Gallus gallus TRAPPC5 (Trafficking protein particle complex subunit 5)

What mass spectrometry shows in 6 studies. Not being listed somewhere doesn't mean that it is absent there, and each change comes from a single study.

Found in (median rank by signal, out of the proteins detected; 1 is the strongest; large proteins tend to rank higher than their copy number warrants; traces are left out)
* brain  #1900 of 6300 (1 study)
* liver  #1800 of 5300 (1 study)
* chondrogenic micromass culture  #2200 of 5900 (1 study)
* DF-1 cells (Gallus gallus with Infectious bursal disease virus)  #1800 of 2900 (1 study)
* DT40 cells  #2700 of 5100 (2 studies, 2100 to 3200)